== Danio rerio psma3 (Proteasome subunit alpha type) ==

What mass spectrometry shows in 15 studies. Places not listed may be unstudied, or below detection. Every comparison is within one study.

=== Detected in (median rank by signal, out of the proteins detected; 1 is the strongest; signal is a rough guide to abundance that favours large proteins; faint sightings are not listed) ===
gut  rank 90 of 480 (1 study)
PAC2 cells  rank 480 of 6400 (1 study)
gastrointestinal tract  rank 250 of 1700 (1 study)
sperm  rank 470 of 4700 (1 study)
larva  rank 260 of 1300 (1 study)
atrium  rank 520 of 5300 (1 study)
ventricle  rank 540 of 5000 (1 study)
endothelial cells  rank 420 of 2000 (1 study)
embryo  rank 710 of 2700 (2 studies, 490 to 930)
eye  rank 750 of 2700 (1 study)
heart atrium  rank 430 of 830 (1 study)
larval trunk  rank 1200 of 5700 (1 study)
testis  rank 560 of 1100 (1 study)
liver  rank 1700 of 5200 (1 study)

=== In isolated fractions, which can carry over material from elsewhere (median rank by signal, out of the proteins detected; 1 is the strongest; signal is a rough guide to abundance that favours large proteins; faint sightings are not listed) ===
lens, nucleus  rank 220 of 1500 (1 study)
lens, cortex  rank 270 of 1600 (1 study)